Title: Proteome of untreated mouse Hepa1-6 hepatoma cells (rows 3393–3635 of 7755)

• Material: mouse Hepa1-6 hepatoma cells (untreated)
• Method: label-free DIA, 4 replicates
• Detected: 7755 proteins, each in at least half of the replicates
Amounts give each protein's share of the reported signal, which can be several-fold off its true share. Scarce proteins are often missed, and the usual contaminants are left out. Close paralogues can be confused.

3393. Vps13c, Intermembrane lipid transfer protein VPS13C [Q8BX70]: 29 ppm
3394. Dph1, 2-(3-amino-3-carboxypropyl)histidine synthase subunit 1 [Q5NCQ5]: 29 ppm
3395. Pip4p1, Type 1 phosphatidylinositol 4,5-bisphosphate 4-phosphatase [Q3TWL2]: 29 ppm
3396. Ube2e3, Ubiquitin-conjugating enzyme E2 E3 [P52483]: 29 ppm
3397. Mrps10, Small ribosomal subunit protein uS10m [Q80ZK0]: 29 ppm
3398. Pex14, Peroxisomal membrane protein PEX14 [Q9R0A0]: 29 ppm
3399. Ndufb9, NADH dehydrogenase [ubiquinone] 1 beta subcomplex subunit 9 [Q9CQJ8]: 29 ppm
3400. Sec24a, Protein transport protein Sec24A [Q3U2P1]: 29 ppm
3401. Trappc2, Trafficking protein particle complex subunit 2 [Q9CQP2]: 29 ppm
3402. Chmp6, Charged multivesicular body protein 6 [P0C0A3]: 29 ppm
3403. Copg2, Coatomer subunit gamma-2 [Q9QXK3]: 29 ppm
3404. Abhd12, Lysophosphatidylserine lipase ABHD12 [Q99LR1]: 29 ppm
3405. Uxs1, UDP-glucuronic acid decarboxylase 1 [Q91XL3]: 29 ppm
3406. Hdgfl2, Hepatoma-derived growth factor-related protein 2 [Q3UMU9]: 29 ppm
3407. Ankrd11, Ankyrin repeat domain-containing protein 11 [E9Q4F7]: 29 ppm
3408. Rpusd4, Pseudouridylate synthase RPUSD4, mitochondrial [Q9CWX4]: 29 ppm
3409. Mrpl9, Large ribosomal subunit protein bL9m [Q99N94]: 29 ppm
3410. Atg5, Autophagy protein 5 [Q99J83]: 29 ppm
3411. Gpt2, Alanine aminotransferase 2 [Q8BGT5]: 29 ppm
3412. Golga7, Golgin subfamily A member 7 [Q91W53]: 29 ppm
3413. Ubr1, E3 ubiquitin-protein ligase UBR1 [O70481]: 29 ppm
3414. Dtx2, Probable E3 ubiquitin-protein ligase DTX2 [Q8R3P2]: 29 ppm
3415. Rbm12, RNA-binding protein 12 [Q8R4X3]: 29 ppm
3416. Bles03, UPF0696 protein C11orf68 homolog [Q8VD62]: 29 ppm
3417. Farp1, FERM, ARHGEF and pleckstrin domain-containing protein 1 [F8VPU2]: 29 ppm
3418. Slc4a7, Sodium bicarbonate cotransporter 3 [Q8BTY2]: 29 ppm
3419. Sgms1, Phosphatidylcholine:ceramide cholinephosphotransferase 1 [Q8VCQ6]: 29 ppm
3420. Ifngr1, Interferon gamma receptor 1 [P15261]: 28 ppm
3421. Rnf181, E3 ubiquitin-protein ligase RNF181 [Q9CY62]: 28 ppm
3422. Setx, Probable helicase senataxin [A2AKX3]: 28 ppm
3423. Plod1, Procollagen-lysine,2-oxoglutarate 5-dioxygenase 1 [Q9R0E2]: 28 ppm
3424. Pqbp1, Polyglutamine-binding protein 1 [Q91VJ5]: 28 ppm
3425. Rbm12b2, RNA-binding protein 12B-B [Q66JV4]: 28 ppm
3426. Atp13a1, Endoplasmic reticulum transmembrane helix translocase [Q9EPE9]: 28 ppm
3427. Psmg1, Proteasome assembly chaperone 1 [Q9JK23]: 28 ppm
3428. Kgd4, Alpha-ketoglutarate dehydrogenase component 4 [Q9CQX8]: 28 ppm
3429. Tcf20, Transcription factor 20 [Q9EPQ8]: 28 ppm
3430. Mfap1a/Mfap1b, Microfibrillar-associated protein 1A [C0HKD8]: 28 ppm
3431. Ppp4r2, Serine/threonine-protein phosphatase 4 regulatory subunit 2 [Q0VGB7]: 28 ppm
3432. Triap1, TP53-regulated inhibitor of apoptosis 1 [Q9D8Z2]: 28 ppm
3433. Mterf4, Transcription termination factor 4, mitochondrial [Q8BVN4]: 28 ppm
3434. Etfdh, Electron transfer flavoprotein-ubiquinone oxidoreductase, mitochondrial [Q921G7]: 28 ppm
3435. Firrm, FIGNL1-interacting regulator of recombination and mitosis [Q3TQQ9]: 28 ppm
3436. Rab23, Ras-related protein Rab-23 [P35288]: 28 ppm
3437. Ipo11, Importin-11 [Q8K2V6]: 28 ppm
3438. Cox10, Protoheme IX farnesyltransferase, mitochondrial [Q8CFY5]: 28 ppm
3439. Camsap1, Calmodulin-regulated spectrin-associated protein 1 [A2AHC3]: 28 ppm
3440. Arhgap17, Rho GTPase-activating protein 17 [Q3UIA2]: 28 ppm
3441. Znf512, Zinc finger protein 512 [Q69Z99]: 28 ppm
3442. Ppie, Peptidyl-prolyl cis-trans isomerase E [Q9QZH3]: 28 ppm
3443. Pum2, Pumilio homolog 2 [Q80U58]: 28 ppm
3444. Trip6, Thyroid receptor-interacting protein 6 [Q9Z1Y4]: 28 ppm
3445. Sart1, U4/U6.U5 tri-snRNP-associated protein 1 [Q9Z315]: 28 ppm
3446. Fbxo22, F-box only protein 22 [Q78JE5]: 28 ppm
3447. Gyg1, Glycogenin-1 [Q9R062]: 28 ppm
3448. Sparc, SPARC [P07214]: 28 ppm
3449. Ints1, Integrator complex subunit 1 [Q6P4S8]: 28 ppm
3450. Ndufs5, NADH dehydrogenase [ubiquinone] iron-sulfur protein 5 [Q99LY9]: 28 ppm
3451. Tgfbr1, TGF-beta receptor type-1 [Q64729]: 28 ppm
3452. Vps33a, Vacuolar protein sorting-associated protein 33A [Q9D2N9]: 28 ppm
3453. Gga1, ADP-ribosylation factor-binding protein GGA1 [Q8R0H9]: 28 ppm
3454. Aebp1, Adipocyte enhancer-binding protein 1 [Q640N1]: 28 ppm
3455. Ifi35, Interferon-induced 35 kDa protein homolog [Q9D8C4]: 28 ppm
3456. Gpx8, Probable glutathione peroxidase 8 [Q9D7B7]: 28 ppm
3457. Zftraf1, Zinc finger TRAF-type-containing protein 1 [P0DW87]: 28 ppm
3458. Mrpl46, Large ribosomal subunit protein mL46 [Q9EQI8]: 28 ppm
3459. Mrpl1, Large ribosomal subunit protein uL1m [Q99N96]: 28 ppm
3460. Exoc6b, Exocyst complex component 6B [A6H5Z3]: 28 ppm
3461. Mrpl21, Large ribosomal subunit protein bL21m [Q9D1N9]: 28 ppm
3462. Sp1, Transcription factor Sp1 [O89090]: 28 ppm
3463. Hs2st1, Heparan sulfate 2-O-sulfotransferase 1 [Q8R3H7]: 28 ppm
3464. Tab2, TGF-beta-activated kinase 1 and MAP3K7-binding protein 2 [Q99K90]: 28 ppm
3465. IntS13, Integrator complex subunit 13 [Q8QZV7]: 28 ppm
3466. Cpe, Carboxypeptidase E [Q00493]: 28 ppm
3467. Ube4a, Ubiquitin conjugation factor E4 A [E9Q735]: 28 ppm
3468. Dlgap4, Disks large-associated protein 4 [B1AZP2]: 28 ppm
3469. Tor1aip2, Torsin-1A-interacting protein 2 [Q8BYU6]: 28 ppm
3470. Ilrun, Protein ILRUN [Q3TT38]: 28 ppm
3471. Armc6, Armadillo repeat-containing protein 6 [Q8BNU0]: 28 ppm
3472. Pias2, E3 SUMO-protein ligase PIAS2 [Q8C5D8]: 27 ppm
3473. Kin, DNA/RNA-binding protein KIN17 [Q8K339]: 27 ppm
3474. Tceal5, Transcription elongation factor A protein-like 5 [Q8CCT4]: 27 ppm
3475. Casp6, Caspase-6 [O08738]: 27 ppm
3476. Ccdc43, Coiled-coil domain-containing protein 43 [Q9CR29]: 27 ppm
3477. Abhd10, Palmitoyl-protein thioesterase ABHD10, mitochondrial [Q6PE15]: 27 ppm
3478. Itprid2, Protein ITPRID2 [Q922B9]: 27 ppm
3479. Slc25a19, Mitochondrial thiamine pyrophosphate carrier [Q9DAM5]: 27 ppm
3480. Nudcd3, NudC domain-containing protein 3 [Q8R1N4]: 27 ppm
3481. Clcc1, Chloride channel CLIC-like protein 1 [Q99LI2]: 27 ppm
3482. Acvr1, Activin receptor type-1 [P37172]: 27 ppm
3483. Clpb, Mitochondrial disaggregase [Q60649]: 27 ppm
3484. Commd8, COMM domain-containing protein 8 [Q9CZG3]: 27 ppm
3485. Scd1, Acyl-CoA desaturase 1 [P13516]: 27 ppm
3486. Klhl20, Kelch-like protein 20 [Q8VCK5]: 27 ppm
3487. Hs1bp3, HCLS1-binding protein 3 [Q3TC93]: 27 ppm
3488. Fnbp1l, Formin-binding protein 1-like [Q8K012]: 27 ppm
3489. Dcxr, L-xylulose reductase [Q91X52]: 27 ppm
3490. Ccdc127, Coiled-coil domain-containing protein 127 [Q3TC33]: 27 ppm
3491. Tmem176a, Transmembrane protein 176A [Q9DCS1]: 27 ppm
3492. Ccdc22, Coiled-coil domain-containing protein 22 [Q9JIG7]: 27 ppm
3493. Ralbp1, RalA-binding protein 1 [Q62172]: 27 ppm
3494. Kif23, Kinesin-like protein KIF23 [E9Q5G3]: 27 ppm
3495. Rassf6, Ras association domain-containing protein 6 [Q80UQ2]: 27 ppm
3496. Ndufs6, NADH dehydrogenase [ubiquinone] iron-sulfur protein 6, mitochondrial [P52503]: 27 ppm
3497. LRWD1, Leucine-rich repeat and WD repeat-containing protein 1 [Q8BUI3]: 27 ppm
3498. Frmd4b, FERM domain-containing protein 4B [Q920B0]: 27 ppm
3499. Mrpl28, Large ribosomal subunit protein bL28m [Q9D1B9]: 27 ppm
3500. Dph7, Diphthine methyltransferase [Q9CYU6]: 27 ppm
3501. Necap2, Adaptin ear-binding coat-associated protein 2 [Q9D1J1]: 27 ppm
3502. Ube2l6, Ubiquitin/ISG15-conjugating enzyme E2 L6 [Q9QZU9]: 27 ppm
3503. Ak1, Adenylate kinase isoenzyme 1 [Q9R0Y5]: 27 ppm
3504. Kansl3, KAT8 regulatory NSL complex subunit 3 [A2RSY1]: 27 ppm
3505. Col8a1, Collagen alpha-1(VIII) chain [Q00780]: 27 ppm
3506. Mrpl24, Large ribosomal subunit protein uL24m [Q9CQ06]: 27 ppm
3507. Pld1, Phospholipase D1 [Q9Z280]: 27 ppm
3508. Gmppa, Mannose-1-phosphate guanylyltransferase regulatory subunit alpha [Q922H4]: 27 ppm
3509. Zzef1, Zinc finger ZZ-type and EF-hand domain-containing protein 1 [Q5SSH7]: 27 ppm
3510. Rbm19, Probable RNA-binding protein 19 [Q8R3C6]: 27 ppm
3511. Ccnd1, G1/S-specific cyclin-D1 [P25322]: 27 ppm
3512. Fam177a1, Protein FAM177A1 [Q8BR63]: 27 ppm
3513. Zfyve19, Abscission/NoCut checkpoint regulator [Q9DAZ9]: 27 ppm
3514. Necap1, Adaptin ear-binding coat-associated protein 1 [Q9CR95]: 27 ppm
3515. Pecr, Peroxisomal trans-2-enoyl-CoA reductase [Q99MZ7]: 27 ppm
3516. Dars2, Aspartate--tRNA ligase, mitochondrial [Q8BIP0]: 27 ppm
3517. Sap130, Histone deacetylase complex subunit SAP130 [Q8BIH0]: 27 ppm
3518. Trmt1, tRNA (guanine(26)-N(2))-dimethyltransferase [Q3TX08]: 27 ppm
3519. Rabggtb, Geranylgeranyl transferase type-2 subunit beta [P53612]: 27 ppm
3520. Glce, D-glucuronyl C5-epimerase [Q9EPS3]: 27 ppm
3521. Inpp1, Inositol polyphosphate 1-phosphatase [P49442]: 27 ppm
3522. Poglut2, Protein O-glucosyltransferase 2 [Q9JHP7]: 27 ppm
3523. Sms, Spermine synthase [P97355]: 27 ppm
3524. Pitpnm1, Membrane-associated phosphatidylinositol transfer protein 1 [O35954]: 27 ppm
3525. Pcbd2, Pterin-4-alpha-carbinolamine dehydratase 2 [Q9CZL5]: 27 ppm
3526. Tma16, Translation machinery-associated protein 16 [Q9CR02]: 27 ppm
3527. Sall1, Sal-like protein 1 [Q9ER74]: 27 ppm
3528. Tmem126a, Transmembrane protein 126A [Q9D8Y1]: 27 ppm
3529. Ripor1, Rho family-interacting cell polarization regulator 1 [Q68FE6]: 27 ppm
3530. Mcee, Methylmalonyl-CoA epimerase, mitochondrial [Q9D1I5]: 27 ppm
3531. Paip2, Polyadenylate-binding protein-interacting protein 2 [Q9D6V8]: 26 ppm
3532. Gstm5, Glutathione S-transferase Mu 5 [P48774]: 26 ppm
3533. Serpinb2, Plasminogen activator inhibitor 2, macrophage [P12388]: 26 ppm
3534. Srek1, Splicing regulatory glutamine/lysine-rich protein 1 [Q8BZX4]: 26 ppm
3535. Aqr, RNA helicase aquarius [Q8CFQ3]: 26 ppm
3536. Znf516, Zinc finger protein 516 [Q7TSH3]: 26 ppm
3537. Emc10, ER membrane protein complex subunit 10 [Q3TAS6]: 26 ppm
3538. Pank2, Pantothenate kinase 2, mitochondrial [Q7M753]: 26 ppm
3539. Ddx41, Probable ATP-dependent RNA helicase DDX41 [Q91VN6]: 26 ppm
3540. Gcc2, GRIP and coiled-coil domain-containing protein 2 [Q8CHG3]: 26 ppm
3541. Gtf3c2, General transcription factor 3C polypeptide 2 [Q8BL74]: 26 ppm
3542. Pgpep1, Pyroglutamyl-peptidase 1 [Q9ESW8]: 26 ppm
3543. Pcnt, Pericentrin [P48725]: 26 ppm
3544. Utp11, Probable U3 small nucleolar RNA-associated protein 11 [Q9CZJ1]: 26 ppm
3545. Ifi27l2b, Interferon alpha-inducible protein 27-like protein 2B [Q8VC49]: 26 ppm
3546. Trappc12, Trafficking protein particle complex subunit 12 [Q8K2L8]: 26 ppm
3547. Atp6ap2, Renin receptor [Q9CYN9]: 26 ppm
3548. Dicer1, Endoribonuclease Dicer [Q8R418]: 26 ppm
3549. Nmi, N-myc-interactor [O35309]: 26 ppm
3550. Zhx3, Zinc fingers and homeoboxes protein 3 [Q8C0Q2]: 26 ppm
3551. Fmnl2, Formin-like protein 2 [A2APV2]: 26 ppm
3552. Vangl1, Vang-like protein 1 [Q80Z96]: 26 ppm
3553. Appbp2, Amyloid protein-binding protein 2 [Q9DAX9]: 26 ppm
3554. Phykpl, 5-phosphohydroxy-L-lysine phospho-lyase [Q8R1K4]: 26 ppm
3555. Anapc10, Anaphase-promoting complex subunit 10 [Q8K2H6]: 26 ppm
3556. Akap9, A-kinase anchor protein 9 [Q70FJ1]: 26 ppm
3557. Bckdha, 2-oxoisovalerate dehydrogenase subunit alpha, mitochondrial [P50136]: 26 ppm
3558. Mrpl41, Large ribosomal subunit protein mL41 [Q9CQN7]: 26 ppm
3559. Shcbp1, SHC SH2 domain-binding protein 1 [Q9Z179]: 26 ppm
3560. Mtmr12, Myotubularin-related protein 12 [Q80TA6]: 26 ppm
3561. Mttp, Microsomal triglyceride transfer protein large subunit [O08601]: 26 ppm
3562. Gls2, Glutaminase liver isoform, mitochondrial [Q571F8]: 26 ppm
3563. Polr1b, DNA-directed RNA polymerase I subunit RPA2 [P70700]: 26 ppm
3564. Tbl1x, F-box-like/WD repeat-containing protein TBL1X [Q9QXE7]: 26 ppm
3565. Pds5a, Sister chromatid cohesion protein PDS5 homolog A [Q6A026]: 26 ppm
3566. Riok2, Serine/threonine-protein kinase RIO2 [Q9CQS5]: 26 ppm
3567. Recql, ATP-dependent DNA helicase Q1 [Q9Z129]: 26 ppm
3568. Trim25, E3 ubiquitin/ISG15 ligase TRIM25 [Q61510]: 26 ppm
3569. Tm7sf3, Transmembrane 7 superfamily member 3 [Q9CRG1]: 26 ppm
3570. Slc25a16, Solute carrier family 25 member 16 [Q8C0K5]: 26 ppm
3571. Yipf4, Protein YIPF4 [Q8C407]: 26 ppm
3572. Smarcad1, SWI/SNF-related matrix-associated actin-dependent regulator of chromatin subfamily A containing DEAD/H box 1 [Q04692]: 26 ppm
3573. Elovl1, Very long chain fatty acid elongase 1 [Q9JLJ5]: 26 ppm
3574. Mre11, Double-strand break repair protein MRE11 [Q61216]: 26 ppm
3575. Wdr73, Integrator complex assembly factor WDR73 [Q9CWR1]: 26 ppm
3576. Snx27, Sorting nexin-27 [Q3UHD6]: 26 ppm
3577. Arsb, Arylsulfatase B [P50429]: 26 ppm
3578. Rftn1, Raftlin [Q6A0D4]: 26 ppm
3579. Rtkn, Rhotekin [Q8C6B2]: 26 ppm
3580. Pola2, DNA polymerase alpha subunit B [P33611]: 26 ppm
3581. Q3TQI7, Splicing factor C9orf78 homolog: 26 ppm
3582. Atp7a, Copper-transporting ATPase 1 [Q64430]: 26 ppm
3583. Ndufaf7, Protein arginine methyltransferase NDUFAF7, mitochondrial [Q9CWG8]: 26 ppm
3584. Gatd1, Glutamine amidotransferase-like class 1 domain-containing protein 1 [Q8BFQ8]: 26 ppm
3585. Man1a2, Mannosyl-oligosaccharide 1,2-alpha-mannosidase IB [P39098]: 26 ppm
3586. Ints11, Integrator complex subunit 11 [Q9CWS4]: 26 ppm
3587. Ccdc125, Coiled-coil domain-containing protein 125 [Q5U465]: 26 ppm
3588. Nudt3, Diphosphoinositol polyphosphate phosphohydrolase 1 [Q9JI46]: 26 ppm
3589. Hnf4a, Hepatocyte nuclear factor 4-alpha [P49698]: 26 ppm
3590. Arfip2, Arfaptin-2 [Q8K221]: 26 ppm
3591. Ech1, Delta(3,5)-Delta(2,4)-dienoyl-CoA isomerase, mitochondrial [O35459]: 26 ppm
3592. Ccdc25, Coiled-coil domain-containing protein 25 [Q78PG9]: 26 ppm
3593. Lpgat1, Acyl-CoA:lysophosphatidylglycerol acyltransferase 1 [Q91YX5]: 26 ppm
3594. Iqsec1, IQ motif and SEC7 domain-containing protein 1 [Q8R0S2]: 26 ppm
3595. Mafk, Transcription factor MafK [Q61827]: 26 ppm
3596. Q6PIU9, Uncharacterized protein FLJ45252 homolog: 26 ppm
3597. Gatad2b, Transcriptional repressor p66-beta [Q8VHR5]: 26 ppm
3598. Maip1, m-AAA protease-interacting protein 1, mitochondrial [Q8BHE8]: 26 ppm
3599. Ralgapa2, Ral GTPase-activating protein subunit alpha-2 [A3KGS3]: 26 ppm
3600. Ube2q2, Ubiquitin-conjugating enzyme E2 Q2 [Q8K2Z8]: 25 ppm
3601. Stx8, Syntaxin-8 [O88983]: 25 ppm
3602. Parp3, Protein mono-ADP-ribosyltransferase PARP3 [Q3ULW8]: 25 ppm
3603. Syngr2, Synaptogyrin-2 [O55101]: 25 ppm
3604. Arap1, Arf-GAP with Rho-GAP domain, ANK repeat and PH domain-containing protein 1 [Q4LDD4]: 25 ppm
3605. Rock1, Rho-associated protein kinase 1 [P70335]: 25 ppm
3606. Ppp1r2, Protein phosphatase inhibitor 2 [Q9DCL8]: 25 ppm
3607. Bckdk, Branched-chain alpha-ketoacid dehydrogenase kinase [O55028]: 25 ppm
3608. Nrbp1, Nuclear receptor-binding protein [Q99J45]: 25 ppm
3609. Pkn1, Serine/threonine-protein kinase N1 [P70268]: 25 ppm
3610. Rab11fip5, Rab11 family-interacting protein 5 [Q8R361]: 25 ppm
3611. Nfic, Nuclear factor 1 C-type [P70255]: 25 ppm
3612. Cnot11, CCR4-NOT transcription complex subunit 11 [Q9CWN7]: 25 ppm
3613. Prickle1, Prickle-like protein 1 [Q3U5C7]: 25 ppm
3614. Cwc27, Spliceosome-associated protein CWC27 homolog [Q3TKY6]: 25 ppm
3615. Prim2, DNA primase large subunit [P33610]: 25 ppm
3616. Preb, Guanine nucleotide-exchange factor SEC12 [Q9WUQ2]: 25 ppm
3617. Ctr9, RNA polymerase-associated protein CTR9 homolog [Q62018]: 25 ppm
3618. Dnajb6, DnaJ homolog subfamily B member 6 [O54946]: 25 ppm
3619. Zbtb8os, Protein archease [Q505B7]: 25 ppm
3620. Orc4, Origin recognition complex subunit 4 [O88708]: 25 ppm
3621. Emc3, ER membrane protein complex subunit 3 [Q99KI3]: 25 ppm
3622. Snx17, Sorting nexin-17 [Q8BVL3]: 25 ppm
3623. Cog3, Conserved oligomeric Golgi complex subunit 3 [Q8CI04]: 25 ppm
3624. Pithd1, PITH domain-containing protein 1 [Q8BWR2]: 25 ppm
3625. Mrpl19, Large ribosomal subunit protein bL19m [Q9D338]: 25 ppm
3626. Fut8, Alpha-(1,6)-fucosyltransferase [Q9WTS2]: 25 ppm
3627. Commd5, COMM domain-containing protein 5 [Q8R395]: 25 ppm
3628. Mtnd4, NADH-ubiquinone oxidoreductase chain 4 [P03911]: 25 ppm
3629. Isca2, Iron-sulfur cluster assembly 2 homolog, mitochondrial [Q9DCB8]: 25 ppm
3630. Cnot2, CCR4-NOT transcription complex subunit 2 [Q8C5L3]: 25 ppm
3631. Phlda3, Pleckstrin homology-like domain family A member 3 [Q9WV95]: 25 ppm
3632. Cuta, Protein CutA [Q9CQ89]: 25 ppm
3633. C4b, Complement C4-B [P01029]: 25 ppm
3634. Gpatch11, G patch domain-containing protein 11 [Q3UFS4]: 25 ppm
3635. Chlsn, Cholesin [Q9CXL3]: 25 ppm